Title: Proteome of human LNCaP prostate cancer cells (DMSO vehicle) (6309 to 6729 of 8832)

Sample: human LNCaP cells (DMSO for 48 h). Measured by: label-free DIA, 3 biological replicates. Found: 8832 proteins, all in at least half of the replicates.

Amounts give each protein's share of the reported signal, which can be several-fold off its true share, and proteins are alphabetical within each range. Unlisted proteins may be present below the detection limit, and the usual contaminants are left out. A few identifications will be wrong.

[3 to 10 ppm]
- ABCC10 [Q5T3U5]
- ABHD17B [Q5VST6]
- ABHD18 [Q0P651]
- ABRAXAS1 [Q6UWZ7]
- ACSL4 [O60488]
- ACTMAP [Q5BKX5]
- ACVR1 [Q04771]
- ADCK1 [Q86TW2]
- ADCK5 [Q3MIX3]
- ADNP2 [Q6IQ32]
- ADSS1 [Q8N142]
- AFF1 [P51825]
- AKAP13 [Q12802]
- ALKBH7 [Q9BT30]
- AMOTL1 [Q8IY63]
- ANKH [Q9HCJ1]
- ANKMY2 [Q8IV38]
- ANKRD9 [Q96BM1]
- AP4M1 [O00189]
- APBB2 [Q92870]
- APOE [P02649]
- AREL1 [O15033]
- ARG1 [P05089]
- ARGLU1 [Q9NWB6]
- ARHGAP12 [Q8IWW6]
- ARHGAP21 [Q5T5U3]
- ARHGAP26 [Q9UNA1]
- ARHGEF26 [Q96DR7]
- ARHGEF40 [Q8TER5]
- ARID5B [Q14865]
- ARL5B [Q96KC2]
- ARSD [P51689]
- ASAP1 [Q9ULH1]
- ASH1L [Q9NR48]
- ASRGL1 [Q7L266]
- ATF2 [P15336]
- ATG4C [Q96DT6]
- ATRIP [Q8WXE1]
- ATXN1L [P0C7T5]
- B3GLCT [Q6Y288]
- B3GNT2 [Q9NY97]
- B4GALT4 [O60513]
- BCL6 [P41182]
- BDH2 [Q9BUT1]
- BLOC1S3 [Q6QNY0]
- BMPR2 [Q13873]
- BNIP3L [O60238]
- BOK [Q9UMX3]
- BRD9 [Q9H8M2]
- BRF1 [Q92994]
- BRMS1 [Q9HCU9]
- C19orf12 [Q9NSK7]
- CABLES1 [Q8TDN4]
- CCDC134 [Q9H6E4]
- CCDC28B [Q9BUN5]
- CCDC32 [Q9BV29]
- CCDC43 [Q96MW1]
- CCDC97 [Q96F63]
- CD99 [P14209]
- CDK10 [Q15131]
- CDK11A [Q9UQ88]
- CDK17 [Q00537]
- CDK8 [P49336]
- CDKN1A [P38936]
- CDKN1B [P46527]
- CENATAC [Q86UT8]
- CENPK [Q9BS16]
- CENPS [Q8N2Z9]
- CEP350 [Q5VT06]
- CEP85 [Q6P2H3]
- CGNL1 [Q0VF96]
- CHD7 [Q9P2D1]
- CHMP4A [Q9BY43]
- CHUK [O15111]
- CKAP2L [Q8IYA6]
- CNOT6L [Q96LI5]
- CTDSP1 [Q9GZU7]
- CTIF [O43310]
- CTSV [O60911]
- CWC15 [Q9P013]
- CYB5R4 [Q7L1T6]
- DCAF5 [Q96JK2]
- DCUN1D3 [Q8IWE4]
- DDO [Q99489]
- DDX11 [Q96FC9]
- DEF8 [Q6ZN54]
- DESI1 [Q6ICB0]
- DGLUCY [Q7Z3D6]
- DHRSX [Q8N5I4]
- DLG5 [Q8TDM6]
- DNAJC25 [Q9H1X3]
- DNLZ [Q5SXM8]
- DOCK4 [Q8N1I0]
- DOCK9 [Q9BZ29]
- DOT1L [Q8TEK3]
- DPAGT1 [Q9H3H5]
- DPYSL4 [O14531]
- DUSP11 [O75319]
- DYNC2H1 [Q8NCM8]
- DYRK1B [Q9Y463]
- EEF1AKMT4 [P0DPD7]
- EFCAB7 [A8K855]
- EGFL7 [Q9UHF1]
- EML1 [O00423]
- ENTPD2 [Q9Y5L3]
- ENTPD6 [O75354]
- ENTR1 [Q96C92]
- EPC1 [Q9H2F5]
- EPC2 [Q52LR7]
- EPHA1 [P21709]
- EXO1 [Q9UQ84]
- EXT2 [Q93063]
- EZH1 [Q92800]
- FAAH2 [Q6GMR7]
- FABP6 [P51161]
- FAM110A [Q9BQ89]
- FAM210A [Q96ND0]
- FAM83G [A6ND36]
- FAN1 [Q9Y2M0]
- FANCB [Q8NB91]
- FARP1 [Q9Y4F1]
- FBXL4 [Q9UKA2]
- FBXW2 [Q9UKT8]
- FEZ2 [Q9UHY8]
- FIRRM [Q9NSG2]
- FNIP1 [Q8TF40]
- FTL [P02792]
- GEN1 [Q17RS7]
- GLB1L [Q6UWU2]
- GLRX [P35754]
- GNA13 [Q14344]
- GNB4 [Q9HAV0]
- GPBP1L1 [Q9HC44]
- GPD1 [P21695]
- GPN2 [Q9H9Y4]
- GRAMD4 [Q6IC98]
- GRB7 [Q14451]
- GYG2 [O15488]
- H2BC20P/H2BC19P [Q6DN03]
- HABP4 [Q5JVS0]
- HDAC8 [Q9BY41]
- HFE [Q30201]
- HMGN3 [Q15651]
- HMGN4 [O00479]
- HSPBAP1 [Q96EW2]
- IGSF9 [Q9P2J2]
- IL17RC [Q8NAC3]
- ING4 [Q9UNL4]
- INO80B [Q9C086]
- INPP5F [Q9Y2H2]
- INSR [P06213]
- IP6K1 [Q92551]
- IPPK [Q9H8X2]
- IQCB1 [Q15051]
- IRX4 [P78413]
- ITGA3 [P26006]
- ITPKC [Q96DU7]
- JMY [Q8N9B5]
- KANK2 [Q63ZY3]
- KANSL1 [Q7Z3B3]
- KATNAL1 [Q9BW62]
- KATNB1 [Q9BVA0]
- KBTBD6 [Q86V97]
- KCTD9 [Q7L273]
- KDM3A [Q9Y4C1]
- KEAP1 [Q14145]
- KIF18B [Q86Y91]
- KIF3B [O15066]
- KLC3 [Q6P597]
- KLHL11 [Q9NVR0]
- KLHL18 [O94889]
- KMT2B [Q9UMN6]
- KRIT1 [O00522]
- KYAT1 [Q16773]
- LENG8 [Q96PV6]
- LIG4 [P49917]
- LMO4 [P61968]
- LMTK2 [Q8IWU2]
- LPIN2 [Q92539]
- LRCH1 [Q9Y2L9]
- LRIG2 [O94898]
- LRP6 [O75581]
- LRP8 [Q14114]
- LZTR1 [Q8N653]
- MAD2L2 [Q9UI95]
- MAFB [Q9Y5Q3]
- MAGEA1 [P43355]
- MAP4K3 [Q8IVH8]
- MAPDA [Q6DHV7]
- MASTL [Q96GX5]
- MBTD1 [Q05BQ5]
- MCRS1 [Q96EZ8]
- MED10 [Q9BTT4]
- MED11 [Q9P086]
- MED29 [Q9NX70]
- MED31 [Q9Y3C7]
- MEGF9 [Q9H1U4]
- METAP1D [Q6UB28]
- METTL15 [A6NJ78]
- METTL21A [Q8WXB1]
- MFGE8 [Q08431]
- MGLL [Q99685]
- MIEF1 [Q9NQG6]
- MIEF2 [Q96C03]
- MKNK1 [Q9BUB5]
- MOCS1 [Q9NZB8]
- MPLKIP [Q8TAP9]
- MRNIP [Q6NTE8]
- MSL1 [Q68DK7]
- MTIF3 [Q9H2K0]
- MTRES1 [Q9P0P8]
- MYADM [Q96S97]
- MYL10 [A0A9L9PXJ4]
- MYLK [Q15746]
- MYO5B [Q9ULV0]
- N4BP2 [Q86UW6]
- NAA16 [Q6N069]
- NAPEPLD [Q6IQ20]
- NCK2 [O43639]
- NCOA4 [Q13772]
- NCOA6 [Q14686]
- NDN [Q99608]
- NDST1 [P52848]
- NDST2 [P52849]
- NDUFA1 [O15239]
- NEK1 [Q96PY6]
- NEURL4 [Q96JN8]
- NGRN [Q9NPE2]
- NHLRC3 [Q5JS37]
- NKAP [Q8N5F7]
- NPRL2 [Q8WTW4]
- NSMAF [Q92636]
- NSUN3 [Q9H649]
- NUDT6 [P53370]
- NUMBL [Q9Y6R0]
- OSBP2 [Q969R2]
- OSBPL6 [Q9BZF3]
- PAAT [Q9H8K7]
- PAPOLG [Q9BWT3]
- PBLD [P30039]
- PCNT [O95613]
- PCNX3 [Q9H6A9]
- PCSK6 [P29122]
- PDCD7 [Q8N8D1]
- PDE4D [Q08499]
- PDE9A [O76083]
- PDP2 [Q9P2J9]
- PHACTR4 [Q8IZ21]
- PHLDA2 [Q53GA4]
- PHLDA3 [Q9Y5J5]
- PIAS4 [Q8N2W9]
- PIGA [P37287]
- PIGH [Q14442]
- PIP5K1C [O60331]
- PLA2G12A [Q9BZM1]
- PLEKHB2 [Q96CS7]
- PLEKHD1 [A6NEE1]
- PLEKHF2 [Q9H8W4]
- PLEKHM2 [Q8IWE5]
- PLXNB1 [O43157]
- POGK [Q9P215]
- PPIL2 [Q13356]
- PPL [O60437]
- PPM1D [O15297]
- PPM1E [Q8WY54]
- PPP2R3A [Q06190]
- PPP2R3C [Q969Q6]
- PRELID3B [Q9Y3B1]
- PRKRIP1 [Q9H875]
- PRODH [O43272]
- PROSER2 [Q86WR7]
- PRPF18 [Q99633]
- PSME3IP1 [Q9GZU8]
- PTOV1 [Q86YD1]
- PTP4A2 [Q12974]
- PTPRK [Q15262]
- PTPRS [Q13332]
- PTTG1 [O95997]
- PUSL1 [Q8N0Z8]
- RAB11FIP5 [Q9BXF6]
- RAB26 [Q9ULW5]
- RANBP17 [Q9H2T7]
- RASAL2 [Q9UJF2]
- RBBP8NL [Q8NC74]
- RC3H2 [Q9HBD1]
- REEP3 [Q6NUK4]
- REEP4 [Q9H6H4]
- REXO5 [Q96IC2]
- RIPK4 [P57078]
- RLF [Q13129]
- RNASEH1 [O60930]
- RNF121 [Q9H920]
- RNF135 [Q8IUD6]
- RNFT1 [Q5M7Z0]
- ROBO1 [Q9Y6N7]
- ROR1 [Q01973]
- RRAGD [Q9NQL2]
- RUSC1 [Q9BVN2]
- RWDD2A [Q9UIY3]
- SAP30BP [Q9UHR5]
- SAP30L [Q9HAJ7]
- SENP2 [Q9HC62]
- SENP5 [Q96HI0]
- SEPHS2 [Q99611]
- SERAC1 [Q96JX3]
- SETD2 [Q9BYW2]
- SEZ6L2 [Q6UXD5]
- SGO2 [Q562F6]
- SH3KBP1 [Q96B97]
- SHKBP1 [Q8TBC3]
- SIPA1L2 [Q9P2F8]
- SKOR1 [P84550]
- SLC20A1 [Q8WUM9]
- SLC20A2 [Q08357]
- SLC25A33 [Q9BSK2]
- SLC25A38 [Q96DW6]
- SLC25A39 [Q9BZJ4]
- SLC26A11 [Q86WA9]
- SLC35F5 [Q8WV83]
- SLC46A1 [Q96NT5]
- SLC50A1 [Q9BRV3]
- SLC9A2 [Q9UBY0]
- SMAP [O00193]
- SMG5 [Q9UPR3]
- SMG6 [Q86US8]
- SMIM26 [A0A096LP01]
- SMYD4 [Q8IYR2]
- SNX11 [Q9Y5W9]
- SNX16 [P57768]
- SNX25 [Q9H3E2]
- SNX7 [Q9UNH6]
- SORBS2 [O94875]
- SPIRE1 [Q08AE8]
- SRD5A3 [Q9H8P0]
- SREBF1 [P36956]
- SRGAP1 [Q7Z6B7]
- SS18 [Q15532]
- SSX2IP [Q9Y2D8]
- STARD3NL [O95772]
- STC2 [O76061]
- STOML1 [Q9UBI4]
- STON2 [Q8WXE9]
- STX2 [P32856]
- STXBP4 [Q6ZWJ1]
- SUV39H2 [Q9H5I1]
- SYT7 [O43581]
- SZT2 [Q5T011]
- TAB2 [Q9NYJ8]
- TADA2A [O75478]
- TANGO2 [Q6ICL3]
- TBC1D2B [Q9UPU7]
- TDP2 [O95551]
- TEAD1 [P28347]
- TERF1 [P54274]
- TFAP4 [Q01664]
- TIFA [Q96CG3]
- TIMP2 [P16035]
- TJAP1 [Q5JTD0]
- TLK1 [Q9UKI8]
- TMCO4 [Q5TGY1]
- TMEM120A [Q9BXJ8]
- TMEM184A [Q6ZMB5]
- TMEM219 [Q86XT9]
- TMEM256 [Q8N2U0]
- TMEM259 [Q4ZIN3]
- TNIP1 [Q15025]
- TRAPPC14 [Q8WVR3]
- TRIM47 [Q96LD4]
- TRIM68 [Q6AZZ1]
- TRMT44 [Q8IYL2]
- TROAP [Q12815]
- TRPC4AP [Q8TEL6]
- TRPM7 [Q96QT4]
- TTC39A [Q5SRH9]
- TTI2 [Q6NXR4]
- TTN [Q8WZ42]
- TUBB8 [Q3ZCM7]
- TUBE1 [Q9UJT0]
- TUBGCP5 [Q96RT8]
- TVP23C/TVP23B [Q96ET8]
- UBN1 [Q9NPG3]
- UBTD1 [Q9HAC8]
- UCK1 [Q9HA47]
- UGCG [Q16739]
- ULK1 [O75385]
- USP25 [Q9UHP3]
- USP32 [Q8NFA0]
- USP36 [Q9P275]
- USP46 [P62068]
- VCPKMT [Q9H867]
- VGLL4 [Q14135]
- WWP1 [Q9H0M0]
- XRCC4 [Q13426]
- YOD1 [Q5VVQ6]
- ZBTB11 [O95625]
- ZCCHC17 [Q9NP64]
- ZFAND3 [Q9H8U3]
- ZFHX3 [Q15911]
- ZFYVE1 [Q9HBF4]
- ZFYVE26 [Q68DK2]
- ZMAT2 [Q96NC0]
- ZNF107 [Q9UII5]
- ZNF14 [P17017]
- ZNF143 [P52747]
- ZNF195 [O14628]
- ZNF264 [O43296]
- ZNF320 [A2RRD8]
- ZNF33A [Q06730]
- ZNF362 [Q5T0B9]
- ZNF385A [Q96PM9]
- ZNF430 [Q9H8G1]
- ZNF445 [P59923]
- ZNF462 [Q96JM2]
- ZNF568 [Q3ZCX4]
- ZNF639 [Q9UID6]
- ZNF644 [Q9H582]
- ZNF668 [Q96K58]
- ZNF680 [Q8NEM1]
- ZNF724 [A8MTY0]
- ZNF737 [O75373]
- ZYG11B [Q9C0D3]